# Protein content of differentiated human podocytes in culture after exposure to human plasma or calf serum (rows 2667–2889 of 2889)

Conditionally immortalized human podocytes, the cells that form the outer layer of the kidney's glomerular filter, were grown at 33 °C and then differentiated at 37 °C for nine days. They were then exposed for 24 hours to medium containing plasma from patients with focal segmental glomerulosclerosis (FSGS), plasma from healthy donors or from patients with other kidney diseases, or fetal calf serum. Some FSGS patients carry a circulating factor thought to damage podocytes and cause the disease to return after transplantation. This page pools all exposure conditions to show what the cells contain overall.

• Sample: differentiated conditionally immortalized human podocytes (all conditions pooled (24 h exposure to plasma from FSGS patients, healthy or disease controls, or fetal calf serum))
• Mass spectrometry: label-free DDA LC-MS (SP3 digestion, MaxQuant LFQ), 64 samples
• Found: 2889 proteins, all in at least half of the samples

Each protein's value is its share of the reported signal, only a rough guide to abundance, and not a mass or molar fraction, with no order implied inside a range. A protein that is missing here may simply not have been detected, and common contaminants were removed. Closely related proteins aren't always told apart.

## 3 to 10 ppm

| Symbol | Description |
| --- | --- |
| ABCC4 | ATP-binding cassette sub-family C member 4 |
| ACAP2 | Arf-GAP with coiled-coil, ANK repeat and PH domain-containing protein 2 |
| ACBD5 | Acyl-CoA-binding domain-containing protein 5 |
| ACOT1/ACOT2 | Acyl-coenzyme A thioesterase 1 |
| ACOX3 | Peroxisomal acyl-coenzyme A oxidase 3 |
| ADAM17 | Disintegrin and metalloproteinase domain-containing protein 17 |
| AFAP1 | Actin filament-associated protein 1 |
| AFAP1L2 | Actin filament-associated protein 1-like 2 |
| AGA | N(4)-(beta-N-acetylglucosaminyl)-L-asparaginase |
| AGPAT1 | 1-acyl-sn-glycerol-3-phosphate acyltransferase alpha |
| AGRN | Agrin |
| AKT2 | RAC-beta serine/threonine-protein kinase |
| ALDH2 | Aldehyde dehydrogenase, mitochondrial |
| ALKBH5 | RNA demethylase ALKBH5 |
| ANKRD17 | Ankyrin repeat domain-containing protein 17 |
| APIP | Methylthioribulose-1-phosphate dehydratase |
| APOBEC3B | DNA dC->dU-editing enzyme APOBEC-3B |
| APOBEC3C | DNA dC->dU-editing enzyme APOBEC-3C |
| ARHGEF10 | Rho guanine nucleotide exchange factor 10 |
| ARHGEF12 | Rho guanine nucleotide exchange factor 12 |
| ASAP1 | Arf-GAP with SH3 domain, ANK repeat and PH domain-containing protein 1 |
| ASH2L | Set1/Ash2 histone methyltransferase complex subunit ASH2 |
| ATG4B | Cysteine protease ATG4B |
| AURKB | Aurora kinase B |
| BMP2K | BMP-2-inducible protein kinase |
| C1GALT1 | Glycoprotein-N-acetylgalactosamine 3-beta-galactosyltransferase 1 |
| CAMK2G | Calcium/calmodulin-dependent protein kinase type II subunit gamma |
| CCNT1 | Cyclin-T1 |
| CDC23 | Cell division cycle protein 23 homolog |
| CDK12 | Cyclin-dependent kinase 12 |
| CDK7 | Cyclin-dependent kinase 7 |
| CDR2L | Cerebellar degeneration-related protein 2-like |
| CHAF1A | Chromatin assembly factor 1 subunit A |
| CHAMP1 | Chromosome alignment-maintaining phosphoprotein 1 |
| CHST14 | Carbohydrate sulfotransferase 14 |
| CIAO1 | Probable cytosolic iron-sulfur protein assembly protein CIAO1 |
| CNOT10 | CCR4-NOT transcription complex subunit 10 |
| CNOT9 | CCR4-NOT transcription complex subunit 9 |
| COG1 | Conserved oligomeric Golgi complex subunit 1 |
| COG2 | Conserved oligomeric Golgi complex subunit 2 |
| COG3 | Conserved oligomeric Golgi complex subunit 3 |
| COG4 | Conserved oligomeric Golgi complex subunit 4 |
| COIL | Coilin |
| CORO7 | Coronin-7 |
| CTBP2 | C-terminal-binding protein 2 |
| DDX52 | Probable ATP-dependent RNA helicase DDX52 |
| DHX29 | ATP-dependent RNA helicase DHX29 |
| DHX38 | Pre-mRNA-splicing factor ATP-dependent RNA helicase PRP16 |
| DIP2B | Disco-interacting protein 2 homolog B |
| DNAJB12 | DnaJ homolog subfamily B member 12 |
| DNAJC19 | Mitochondrial import inner membrane translocase subunit TIM14 |
| DNTTIP2 | Deoxynucleotidyltransferase terminal-interacting protein 2 |
| DOK1 | Docking protein 1 |
| EFL1 | Elongation factor-like GTPase 1 |
| EIF2AK4 | eIF-2-alpha kinase GCN2 |
| ELP4 | Elongator complex protein 4 |
| ENOSF1 | Mitochondrial enolase superfamily member 1 |
| ERBIN | Erbin |
| ERCC2 | General transcription and DNA repair factor IIH helicase subunit XPD |
| FHOD1 | FH1/FH2 domain-containing protein 1 |
| FKBP9 | Peptidyl-prolyl cis-trans isomerase FKBP9 |
| FNTA | Protein farnesyltransferase/geranylgeranyltransferase type-1 subunit alpha |
| FOXK1 | Forkhead box protein K1 |
| GEMIN5 | Gem-associated protein 5 |
| GFM2 | Ribosome-releasing factor 2, mitochondrial |
| GLMN | Glomulin |
| GLO1 | Lactoylglutathione lyase |
| GOLGA7/GOLGA7B | Golgin subfamily A member 7 |
| GPKOW | G-patch domain and KOW motifs-containing protein |
| HMGCL | Hydroxymethylglutaryl-CoA lyase, mitochondrial |
| HSPA13 | Heat shock 70 kDa protein 13 |
| HSPA14 | Heat shock 70 kDa protein 14 |
| IFIT3 | Interferon-induced protein with tetratricopeptide repeats 3 |
| IMPACT | Protein IMPACT |
| INTS13 | Integrator complex subunit 13 |
| ITCH | E3 ubiquitin-protein ligase Itchy homolog |
| ITPR3 | Inositol 1,4,5-trisphosphate-gated calcium channel ITPR3 |
| ITPRIP | Inositol 1,4,5-trisphosphate receptor-interacting protein |
| KIF1B | Kinesin-like protein KIF1B |
| KRR1 | KRR1 small subunit processome component homolog |
| LRRC15 | Leucine-rich repeat-containing protein 15 |
| MAK16 | Protein MAK16 homolog |
| MAN1B1 | Endoplasmic reticulum mannosyl-oligosaccharide 1,2-alpha-mannosidase |
| MAP3K20 | Mitogen-activated protein kinase kinase kinase 20 |
| MCRIP1 | Mapk-regulated corepressor-interacting protein 1 |
| MEAK7 | MTOR-associated protein MEAK7 |
| MECP2 | Methyl-CpG-binding protein 2 |
| METTL13 | eEF1A lysine and N-terminal methyltransferase |
| MIPEP | Mitochondrial intermediate peptidase |
| MLH1 | DNA mismatch repair protein Mlh1 |
| MRPL17 | Large ribosomal subunit protein bL17m |
| MRPL20 | Large ribosomal subunit protein bL20m |
| MRPL55 | Large ribosomal subunit protein mL55 |
| MTOR | Serine/threonine-protein kinase mTOR |
| MTPAP | Poly(A) RNA polymerase, mitochondrial |
| MVB12A | Multivesicular body subunit 12A |
| MYG1 | MYG1 exonuclease |
| NAA25 | N-alpha-acetyltransferase 25, NatB auxiliary subunit |
| NBAS | NBAS subunit of NRZ tethering complex |
| NBN | Nibrin |
| NCK1 | SH2/SH3 adapter protein NCK1 |
| NES | Nestin |
| NEU1 | Sialidase-1 |
| NT5C3A | Cytosolic 5'-nucleotidase 3A |
| NUF2 | Kinetochore protein Nuf2 |
| NUP160 | Nuclear pore complex protein Nup160 |
| ODR4 | Protein odr-4 homolog |
| OGFOD1 | Prolyl 3-hydroxylase OGFOD1 |
| PAAF1 | Proteasomal ATPase-associated factor 1 |
| PNPLA6 | Patatin-like phospholipase domain-containing protein 6 |
| POLD3 | DNA polymerase delta subunit 3 |
| POLR1A | DNA-directed RNA polymerase I subunit RPA1 |
| POLR1C | DNA-directed RNA polymerases I and III subunit RPAC1 |
| POP1 | Ribonucleases P/MRP protein subunit POP1 |
| PRIM2 | DNA primase large subunit |
| PRKD1 | Serine/threonine-protein kinase D1 |
| PSME3IP1 | PSME3-interacting protein |
| PTPN14 | Tyrosine-protein phosphatase non-receptor type 14 |
| PTTG1IP | Pituitary tumor-transforming gene 1 protein-interacting protein |
| PUS1 | Pseudouridylate synthase 1 homolog |
| PWP2 | Periodic tryptophan protein 2 homolog |
| RB1 | Retinoblastoma-associated protein |
| RBM12B | RNA-binding protein 12B |
| RBM28 | RNA-binding protein 28 |
| RBM42 | RNA-binding protein 42 |
| RCL1 | RNA 3'-terminal phosphate cyclase-like protein |
| RDH14 | Retinol dehydrogenase 14 |
| RETREG3 | Reticulophagy regulator 3 |
| RIF1 | Telomere-associated protein RIF1 |
| RMDN3 | Regulator of microtubule dynamics protein 3 |
| RPP30 | Ribonuclease P protein subunit p30 |
| RPRD1A | Regulation of nuclear pre-mRNA domain-containing protein 1A |
| RSF1 | Remodeling and spacing factor 1 |
| SCAF11 | Protein SCAF11 |
| SCAMP2 | Secretory carrier-associated membrane protein 2 |
| SCD5 | Stearoyl-CoA desaturase 5 |
| SCRN3 | Secernin-3 |
| SEMA7A | Semaphorin-7A |
| SENP3 | Sentrin-specific protease 3 |
| SFXN2 | Sideroflexin-2 |
| SH3BGRL2 | SH3 domain-binding glutamic acid-rich-like protein 2 |
| SH3KBP1 | SH3 domain-containing kinase-binding protein 1 |
| SHC1 | SHC-transforming protein 1 |
| SIRT5 | NAD-dependent protein deacylase sirtuin-5, mitochondrial |
| SLC35F6 | Solute carrier family 35 member F6 |
| SLC38A10 | Solute carrier family 38 member 10 |
| SLC4A1AP | Kanadaptin |
| SLC7A14 | Solute carrier family 7 member 14 |
| SLC7A5 | Large neutral amino acids transporter small subunit 1 |
| SMAD2 | Mothers against decapentaplegic homolog 2 |
| SNX17 | Sorting nexin-17 |
| SRPK2 | SRSF protein kinase 2 |
| SSR1 | Translocon-associated protein subunit alpha |
| STAT6 | Signal transducer and activator of transcription 6 |
| STK17A | Serine/threonine-protein kinase 17A |
| STRN | Striatin |
| SUMF1 | Formylglycine-generating enzyme |
| SUPV3L1 | ATP-dependent RNA helicase SUPV3L1, mitochondrial |
| SURF1 | Surfeit locus protein 1 |
| SYNPO | Synaptopodin |
| TBC1D5 | TBC1 domain family member 5 |
| TBC1D8B | TBC1 domain family member 8B |
| TBK1 | Serine/threonine-protein kinase TBK1 |
| TDRD7 | Tudor domain-containing protein 7 |
| TMCC3 | Transmembrane and coiled-coil domain protein 3 |
| TMEM87A | Transmembrane protein 87A |
| TOLLIP | Toll-interacting protein |
| TOM1L1 | TOM1-like protein 1 |
| TOR1B | Torsin-1B |
| TP53BP2 | Apoptosis-stimulating of p53 protein 2 |
| TRADD | Tumor necrosis factor receptor type 1-associated DEATH domain protein |
| TRAPPC1 | Trafficking protein particle complex subunit 1 |
| TRIM21 | E3 ubiquitin-protein ligase TRIM21 |
| TRIM32 | E3 ubiquitin-protein ligase TRIM32 |
| TRIP11 | Thyroid receptor-interacting protein 11 |
| UBE4B | Ubiquitin conjugation factor E4 B |
| VCPIP1 | Deubiquitinating protein VCPIP1 |
| VPS37B | Vacuolar protein sorting-associated protein 37B |
| WARS2 | Tryptophan--tRNA ligase, mitochondrial |
| XAB2 | Pre-mRNA-splicing factor SYF1 |
| ZC3H4 | Zinc finger CCCH domain-containing protein 4 |

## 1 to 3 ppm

| Gene | Description |
| --- | --- |
| ARFRP1 | ADP-ribosylation factor-related protein 1 |
| BCAT1 | Branched-chain-amino-acid aminotransferase, cytosolic |
| CAMK1D | Calcium/calmodulin-dependent protein kinase type 1D |
| CASC3 | Protein CASC3 |
| COPZ1 | Coatomer subunit zeta-1 |
| CTR9 | RNA polymerase-associated protein CTR9 homolog |
| CWC27 | Spliceosome-associated protein CWC27 homolog |
| ENOPH1 | Enolase-phosphatase E1 |
| EOGT | EGF domain-specific O-linked N-acetylglucosamine transferase |
| ERAL1 | GTPase Era, mitochondrial |
| FAM83G | Protein FAM83G |
| FBXO7 | F-box only protein 7 |
| FSD1 | Fibronectin type III and SPRY domain-containing protein 1 |
| GTF2E1 | General transcription factor IIE subunit 1 |
| GTF2H1 | General transcription factor IIH subunit 1 |
| HS1BP3 | HCLS1-binding protein 3 |
| KYNU | Kynureninase |
| LRSAM1 | E3 ubiquitin-protein ligase LRSAM1 |
| MALT1 | Mucosa-associated lymphoid tissue lymphoma translocation protein 1 |
| MFF | Mitochondrial fission factor |
| MSI2 | RNA-binding protein Musashi homolog 2 |
| MTA3 | Metastasis-associated protein MTA3 |
| NCDN | Neurochondrin |
| NCOR2 | Nuclear receptor corepressor 2 |
| ORC3 | Origin recognition complex subunit 3 |
| PPM1B | Protein phosphatase 1B |
| PTPRE | Receptor-type tyrosine-protein phosphatase epsilon |
| RALGPS2 | Ras-specific guanine nucleotide-releasing factor RalGPS2 |
| RPF2 | Ribosome production factor 2 homolog |
| RPS6KA5 | Ribosomal protein S6 kinase alpha-5 |
| RTKN | Rhotekin |
| RUFY2 | RUN and FYVE domain-containing protein 2 |
| SCFD2 | Sec1 family domain-containing protein 2 |
| SLC4A7 | Anion exchange protein |
| STX8 | Syntaxin-8 |
| TNPO3 | Transportin-3 |
| UQCC1 | Ubiquinol-cytochrome c reductase complex assembly factor 1 |
| UTP15 | U3 small nucleolar RNA-associated protein 15 homolog |
| VIRMA | Protein virilizer homolog |
| VPS50 | Syndetin |
| ZFYVE16 | Zinc finger FYVE domain-containing protein 16 |

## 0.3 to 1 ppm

| Gene | Protein name |
| --- | --- |
| ATG9A | Autophagy-related protein 9A |